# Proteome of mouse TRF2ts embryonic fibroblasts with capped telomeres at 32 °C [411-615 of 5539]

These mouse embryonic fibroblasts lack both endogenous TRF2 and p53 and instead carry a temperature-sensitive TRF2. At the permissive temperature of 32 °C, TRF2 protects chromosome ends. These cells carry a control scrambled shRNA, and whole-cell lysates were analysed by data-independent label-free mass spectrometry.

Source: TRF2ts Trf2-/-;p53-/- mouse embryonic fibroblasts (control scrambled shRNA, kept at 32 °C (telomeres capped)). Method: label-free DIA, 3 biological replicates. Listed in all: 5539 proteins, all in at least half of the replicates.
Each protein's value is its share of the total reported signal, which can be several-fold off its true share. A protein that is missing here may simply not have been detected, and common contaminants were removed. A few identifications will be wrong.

411. Ddx3x (ATP-dependent RNA helicase DDX3X) | 0.036%
412. Slc3a2 (Amino acid transporter heavy chain SLC3A2) | 0.036%
413. Ddb1 (DNA damage-binding protein 1) | 0.035%
414. RTRAF (RNA transcription, translation and transport factor protein) | 0.035%
415. Sgta (Small glutamine-rich tetratricopeptide repeat-containing protein alpha) | 0.035%
416. Dazap1 (DAZ-associated protein 1) | 0.035%
417. U2af2 (Splicing factor U2AF 65 kDa subunit) | 0.035%
418. Lap3 (Cytosol aminopeptidase) | 0.035%
419. Eif3a (Eukaryotic translation initiation factor 3 subunit A) | 0.035%
420. Psma6 (Proteasome subunit alpha type-6) | 0.035%
421. Thoc5 (THO complex subunit 5 homolog) | 0.035%
422. Actr3 (Actin-related protein 3) | 0.035%
423. Adrm1 (Proteasomal ubiquitin receptor ADRM1) | 0.035%
424. Ssb (Lupus La protein homolog) | 0.035%
425. Matr3 (Matrin-3) | 0.035%
426. Uba1 (Ubiquitin-like modifier-activating enzyme 1) | 0.035%
427. Aldh2 (Aldehyde dehydrogenase, mitochondrial) | 0.035%
428. Psmc2 (26S proteasome regulatory subunit 7) | 0.035%
429. Actr1a/Actr1b (Alpha-centractin) | 0.034%
430. Cs (Citrate synthase, mitochondrial) | 0.034%
431. Wdr1 (WD repeat-containing protein 1) | 0.034%
432. Dut (Deoxyuridine 5'-triphosphate nucleotidohydrolase) | 0.034%
433. Sap18 (Histone deacetylase complex subunit SAP18) | 0.034%
434. Eprs1 (Bifunctional glutamate/proline--tRNA ligase) | 0.034%
435. Sh3bgrl3 (SH3 domain-binding glutamic acid-rich-like protein 3) | 0.034%
436. Dhx9 (ATP-dependent RNA helicase A) | 0.034%
437. Plpbp (Pyridoxal phosphate homeostasis protein) | 0.034%
438. Vapa (Vesicle-associated membrane protein-associated protein A) | 0.034%
439. Aars1 (Alanine--tRNA ligase, cytoplasmic) | 0.034%
440. Nop56 (Nucleolar protein 56) | 0.034%
441. Cnn3 (Calponin-3) | 0.034%
442. Dpysl2 (Dihydropyrimidinase-related protein 2) | 0.034%
443. Dhx15 (ATP-dependent RNA helicase DHX15) | 0.033%
444. Adgrf5 (Adhesion G protein-coupled receptor F5) | 0.033%
445. Pdcd6ip (Programmed cell death 6-interacting protein) | 0.033%
446. G3bp2 (Ras GTPase-activating protein-binding protein 2) | 0.033%
447. Esd (S-formylglutathione hydrolase) | 0.033%
448. Atp2b1 (Plasma membrane calcium-transporting ATPase 1) | 0.033%
449. Akap12 (A-kinase anchor protein 12) | 0.033%
450. Tmpo (Lamina-associated polypeptide 2, isoforms alpha/zeta) | 0.033%
451. Khdrbs1 (KH domain-containing, RNA-binding, signal transduction-associated protein 1) | 0.033%
452. Cacybp (Calcyclin-binding protein) | 0.033%
453. Tkfc (Triokinase/FMN cyclase) | 0.033%
454. H1-1 (Histone H1.1) | 0.032%
455. Snrnp70 (U1 small nuclear ribonucleoprotein 70 kDa) | 0.032%
456. Lmnb1 (Lamin-B1) | 0.032%
457. Mcm5 (DNA replication licensing factor MCM5) | 0.032%
458. Snrpd1 (Small nuclear ribonucleoprotein Sm D1) | 0.032%
459. Aco2 (Aconitate hydratase, mitochondrial) | 0.032%
460. Sf1 (Splicing factor 1) | 0.032%
461. Syne3 (Nesprin-3) | 0.032%
462. Ganab (Neutral alpha-glucosidase AB) | 0.032%
463. Acot9 (Acyl-coenzyme A thioesterase 9, mitochondrial) | 0.032%
464. Frg1 (Protein FRG1) | 0.032%
465. Eif3d (Eukaryotic translation initiation factor 3 subunit D) | 0.032%
466. Xrn2 (5'-3' exoribonuclease 2) | 0.032%
467. Lsm4 (U6 snRNA-associated Sm-like protein LSm4) | 0.032%
468. Psmc4 (26S proteasome regulatory subunit 6B) | 0.032%
469. Aprt (Adenine phosphoribosyltransferase) | 0.032%
470. Ube2v1 (Ubiquitin-conjugating enzyme E2 variant 1) | 0.032%
471. Psmc3 (26S proteasome regulatory subunit 6A) | 0.031%
472. Nmt1 (Glycylpeptide N-tetradecanoyltransferase 1) | 0.031%
473. Psma2 (Proteasome subunit alpha type-2) | 0.031%
474. Tpp2 (Tripeptidyl-peptidase 2) | 0.031%
475. Rbm39 (RNA-binding protein 39) | 0.031%
476. Nedd8 (Ubiquitin-like protein NEDD8) | 0.031%
477. Vdac2 (Non-selective voltage-gated ion channel VDAC2) | 0.031%
478. Capzb (F-actin-capping protein subunit beta) | 0.031%
479. Tln1 (Talin-1) | 0.031%
480. Kars1 (Lysine--tRNA ligase) | 0.03%
481. Ruvbl2 (RuvB-like 2) | 0.03%
482. Psma7 (Proteasome subunit alpha type-7) | 0.03%
483. Cyct/Cycs (Cytochrome c, testis-specific) | 0.03%
484. Nedd4 (E3 ubiquitin-protein ligase NEDD4) | 0.03%
485. Prpf19 (Pre-mRNA-processing factor 19) | 0.03%
486. Chchd2 (Coiled-coil-helix-coiled-coil-helix domain-containing protein 2) | 0.03%
487. Abce1 (ATP-binding cassette sub-family E member 1) | 0.03%
488. Ctnna1 (Catenin alpha-1) | 0.03%
489. Mcm3 (DNA replication licensing factor MCM3) | 0.03%
490. Gpatch8 (G patch domain-containing protein 8) | 0.03%
491. Eif3j1/Eif3j2 (Eukaryotic translation initiation factor 3 subunit J-A) | 0.03%
492. Srsf9 (Serine/arginine-rich splicing factor 9) | 0.03%
493. Nop16 (Nucleolar protein 16) | 0.03%
494. Skp1 (S-phase kinase-associated protein 1) | 0.03%
495. Cdc37 (Hsp90 co-chaperone Cdc37) | 0.03%
496. Akr1b7/Akr1b8 (Aldo-keto reductase family 1 member B7) | 0.03%
497. Dnaja2 (DnaJ homolog subfamily A member 2) | 0.03%
498. Hspa4l (Heat shock 70 kDa protein 4L) | 0.03%
499. Ddx46 (Probable ATP-dependent RNA helicase DDX46) | 0.03%
500. Pfdn5 (Prefoldin subunit 5) | 0.029%
501. Dnajc19 (Mitochondrial import inner membrane translocase subunit TIM14) | 0.029%
502. Lasp1 (LIM and SH3 domain protein 1) | 0.029%
503. Btf3 (Transcription factor BTF3) | 0.029%
504. Dcakd (Dephospho-CoA kinase domain-containing protein) | 0.029%
505. Txndc17 (Thioredoxin domain-containing protein 17) | 0.029%
506. Ipo5 (Importin-5) | 0.029%
507. Eif3c (Eukaryotic translation initiation factor 3 subunit C) | 0.029%
508. Sdcbp (Syntenin-1) | 0.029%
509. Top2a (DNA topoisomerase 2-alpha) | 0.029%
510. Psma4 (Proteasome subunit alpha type-4) | 0.029%
511. Ybx3 (Y-box-binding protein 3) | 0.029%
512. Bsg (Basigin) | 0.029%
513. Arpc3 (Actin-related protein 2/3 complex subunit 3) | 0.029%
514. Sumo1 (Small ubiquitin-related modifier 1) | 0.029%
515. Psph (Phosphoserine phosphatase) | 0.029%
516. Ola1 (Obg-like ATPase 1) | 0.028%
517. Ppid (Peptidyl-prolyl cis-trans isomerase D) | 0.028%
518. Gdi2 (Rab GDP dissociation inhibitor beta) | 0.028%
519. Srrm2 (Serine/arginine repetitive matrix protein 2) | 0.028%
520. Trim28 (Transcription intermediary factor 1-beta) | 0.028%
521. Rars1 (Arginine--tRNA ligase, cytoplasmic) | 0.028%
522. Rsl1d1 (Ribosomal L1 domain-containing protein 1) | 0.028%
523. Pgls (6-phosphogluconolactonase) | 0.028%
524. Immt (MICOS complex subunit Mic60) | 0.028%
525. Uba52 (Ubiquitin-ribosomal protein eL40 fusion protein) | 0.028%
526. Psmc6 (26S proteasome regulatory subunit 10B) | 0.028%
527. Igf2bp1 (Insulin-like growth factor 2 mRNA-binding protein 1) | 0.028%
528. Atp5f1c (ATP synthase F(1) complex subunit gamma, mitochondrial) | 0.027%
529. Taldo1 (Transaldolase) | 0.027%
530. Prkcsh (Glucosidase 2 subunit beta) | 0.027%
531. Slbp (Histone RNA hairpin-binding protein) | 0.027%
532. Sptbn1 (Spectrin beta chain, non-erythrocytic 1) | 0.027%
533. Raly (RNA-binding protein Raly) | 0.027%
534. Trir (Telomerase RNA component interacting RNase) | 0.027%
535. Srrt (Serrate RNA effector molecule homolog) | 0.027%
536. Eif4e (Eukaryotic translation initiation factor 4E) | 0.027%
537. Tufm (Elongation factor Tu, mitochondrial) | 0.027%
538. Tpr (Nucleoprotein TPR) | 0.027%
539. Ube2m (NEDD8-conjugating enzyme Ubc12) | 0.027%
540. Fkbp10 (Peptidyl-prolyl cis-trans isomerase FKBP10) | 0.027%
541. Cdk1 (Cyclin-dependent kinase 1) | 0.026%
542. Arpc4 (Actin-related protein 2/3 complex subunit 4) | 0.026%
543. Psmd8 (26S proteasome non-ATPase regulatory subunit 8) | 0.026%
544. Kif23 (Kinesin-like protein KIF23) | 0.026%
545. Tubb6 (Tubulin beta-6 chain) | 0.026%
546. Mcm4 (DNA replication licensing factor MCM4) | 0.026%
547. Uap1l1 (UDP-N-acetylhexosamine pyrophosphorylase-like protein 1) | 0.026%
548. Clic1 (Chloride intracellular channel protein 1) | 0.026%
549. Pnp (Purine nucleoside phosphorylase) | 0.026%
550. Rab11b (Ras-related protein Rab-11B) | 0.025%
551. Rai14 (Ankycorbin) | 0.025%
552. Bcap31 (B-cell receptor-associated protein 31) | 0.025%
553. Usp5 (Ubiquitin carboxyl-terminal hydrolase 5) | 0.025%
554. Vars1 (Valine--tRNA ligase) | 0.025%
555. Snrpf (Small nuclear ribonucleoprotein F) | 0.025%
556. Cad (Multifunctional protein CAD) | 0.025%
557. Dpysl3 (Dihydropyrimidinase-related protein 3) | 0.025%
558. Col1a1 (Collagen alpha-1(I) chain) | 0.025%
559. Ube2i (SUMO-conjugating enzyme UBC9) | 0.025%
560. Hyou1 (Hypoxia up-regulated protein 1) | 0.025%
561. Nop2 (28S rRNA (cytosine-C(5))-methyltransferase) | 0.025%
562. Myof (Myoferlin) | 0.025%
563. Gars1 (Glycine--tRNA ligase) | 0.025%
564. Igf2bp2 (Insulin-like growth factor 2 mRNA-binding protein 2) | 0.025%
565. Psmd2 (26S proteasome non-ATPase regulatory subunit 2) | 0.025%
566. Fth1 (Ferritin heavy chain) | 0.025%
567. Etfa (Electron transfer flavoprotein subunit alpha, mitochondrial) | 0.025%
568. Cap1 (Adenylyl cyclase-associated protein 1) | 0.025%
569. Serpinh1 (Serpin H1) | 0.025%
570. Arpc5 (Actin-related protein 2/3 complex subunit 5) | 0.024%
571. Acly (ATP-citrate synthase) | 0.024%
572. Pdia6 (Protein disulfide-isomerase A6) | 0.024%
573. Abcf2 (ATP-binding cassette sub-family F member 2) | 0.024%
574. Ubqln1 (Ubiquilin-1) | 0.024%
575. Pcm1 (Pericentriolar material 1 protein) | 0.024%
576. Glrx3 (Glutaredoxin-3) | 0.024%
577. Znrd2 (Protein ZNRD2) | 0.024%
578. Syne1 (Nesprin-1) | 0.024%
579. Pum2 (Pumilio homolog 2) | 0.024%
580. Acp1 (Low molecular weight phosphotyrosine protein phosphatase) | 0.024%
581. Lamb1 (Laminin subunit beta-1) | 0.024%
582. Pfdn1 (Prefoldin subunit 1) | 0.024%
583. Asns (Asparagine synthetase [glutamine-hydrolyzing]) | 0.024%
584. Grpel1 (GrpE protein homolog 1, mitochondrial) | 0.024%
585. Scrib (Protein scribble homolog) | 0.024%
586. Srrm1 (Serine/arginine repetitive matrix protein 1) | 0.024%
587. Znf207 (BUB3-interacting and GLEBS motif-containing protein ZNF207) | 0.024%
588. Mki67 (Proliferation marker protein Ki-67) | 0.024%
589. Hsph1 (Heat shock protein 105 kDa) | 0.024%
590. Etfb (Electron transfer flavoprotein subunit beta) | 0.024%
591. Naa11/Naa10 (N-alpha-acetyltransferase 11) | 0.023%
592. Cavin2 (Caveolae-associated protein 2) | 0.023%
593. Atp1a1 (Sodium/potassium-transporting ATPase subunit alpha-1) | 0.023%
594. Smarca5 (SWI/SNF-related matrix-associated actin-dependent regulator of chromatin subfamily A member 5) | 0.023%
595. Cpsf6 (Cleavage and polyadenylation specificity factor subunit 6) | 0.023%
596. Gstp1 (Glutathione S-transferase P 1) | 0.023%
597. Gspt2/Gspt1 (Eukaryotic peptide chain release factor GTP-binding subunit ERF3B) | 0.023%
598. Wdr43 (WD repeat-containing protein 43) | 0.023%
599. Csde1 (Cold shock domain-containing protein E1) | 0.023%
600. Eif3i (Eukaryotic translation initiation factor 3 subunit I) | 0.023%
601. Uqcrc1 (Cytochrome b-c1 complex subunit 1, mitochondrial) | 0.023%
602. Tecr (Very-long-chain enoyl-CoA reductase) | 0.023%
603. Ppt1 (Palmitoyl-protein thioesterase 1) | 0.023%
604. Psmc5 (26S proteasome regulatory subunit 8) | 0.023%
605. Psmd6 (26S proteasome non-ATPase regulatory subunit 6) | 0.023%
606. Ywhah (14-3-3 protein eta) | 0.023%
607. Sf3b5 (Splicing factor 3B subunit 5) | 0.023%
608. Uqcrb (Cytochrome b-c1 complex subunit 7) | 0.023%
609. Ak2 (Adenylate kinase 2, mitochondrial) | 0.023%
610. Apex1 (DNA repair nuclease/redox regulator APEX1) | 0.023%
611. Psap (Prosaposin) | 0.023%
612. Psmd11 (26S proteasome non-ATPase regulatory subunit 11) | 0.023%
613. Rprd2 (Regulation of nuclear pre-mRNA domain-containing protein 2) | 0.023%
614. Myh10 (Myosin-10) | 0.022%
615. Gfus (GDP-L-fucose synthase) | 0.022%